Title: Gtpbp4 (GTP-binding protein 4), Rattus norvegicus [M0R623]

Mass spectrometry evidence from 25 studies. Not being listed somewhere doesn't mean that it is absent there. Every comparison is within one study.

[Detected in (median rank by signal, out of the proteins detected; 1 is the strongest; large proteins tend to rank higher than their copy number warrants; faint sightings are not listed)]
• heart primordium: no. 480 of 7200 (1 study)
• primitive heart tube: no. 730 of 7100 (1 study)
• INS-1 cells: no. 1000 of 5000 (1 study)
• R28 cells: no. 1100 of 4200 (1 study)
• INS-1 832/13 cells: no. 930 of 3200 (1 study)
• RCS cells: no. 1100 of 3400 (1 study)
• astrocytes: no. 1400 of 3700 (1 study)
• testis: no. 1800 of 5600 (1 study)
• NR8383 cells: no. 1900 of 6000 (1 study)
• biotube graft: no. 1000 of 1600 (1 study)
• heart: no. 2300 of 6700 (1 study)
• INS-1E cells: no. 3100 of 10000 (1 study)
• lung: no. 2900 of 7600 (2 studies, 2600 to 3200)
• thymus: no. 2300 of 3800 (1 study)
• spinal cord: no. 3000 of 6000 (2 studies, 1700 to 4400)
• skeletal muscle: no. 2400 of 3400 (1 study)
• neurointermediate lobe of pituitary: no. 3500 of 7400 (2 studies, 3300 to 3700)
• atrial cardiomyocytes: no. 2800 of 4400 (1 study)
• kidney: no. 3800 of 7300 (3 studies, 3400 to 5100)
• glomerulus: no. 3600 of 6200 (1 study)
• bone marrow mesenchymal stromal cells: no. 3900 of 7300 (1 study)
• kidney tubules: no. 4000 of 5900 (1 study)

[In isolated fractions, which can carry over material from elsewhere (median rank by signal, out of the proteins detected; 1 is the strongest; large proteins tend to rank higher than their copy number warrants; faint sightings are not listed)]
• INS-1E cells, nucleus: no. 1200 of 9300 (1 study)
• L6 myoblasts, membranes: no. 990 of 6200 (1 study)
• INS-1E cells, membranes: no. 2000 of 9300 (1 study)

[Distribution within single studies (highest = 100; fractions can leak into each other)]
• testis 100, skeletal muscle 58, lung 55, kidney 36
• fractions of INS-1E cells: nucleus 100, membranes 35, whole 20, cytoplasm 3

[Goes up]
• Tbx18 transduction vs GFP transduction — neonatal rat ventricular myocytes in culture — 1.4-fold (n=5)

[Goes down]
• 3 days of differentiation vs undifferentiated myoblasts — membrane-enriched fraction of rat L6 myoblast cell line differentiated into myotubes — 1.5-fold (n=3)
• 7-day myotubes vs undifferentiated myoblasts — membrane-enriched fraction of rat L6 myoblast cell line differentiated into myotubes — 1.7-fold (n=3)

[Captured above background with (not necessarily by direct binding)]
• Cypher-BioID2 pull-down vs BioID2 alone — streptavidin pull-downs of biotinylated proteins from neonatal rat ventricular cardiomyocytes expressing BioID2 — 17-fold (n=3)

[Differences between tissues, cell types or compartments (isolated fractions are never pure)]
• cytoplasm vs total lysate — Rattus norvegicus INS-1E cells — 10-fold lower (n=3)
• nucleus vs total lysate — Rattus norvegicus INS-1E cells — 4.7-fold higher (n=3)
• leg muscle vs kidney — Rattus norvegicus — 1.8-fold higher (n=4)
• testis vs kidney — Rattus norvegicus — 2.8-fold higher (n=4)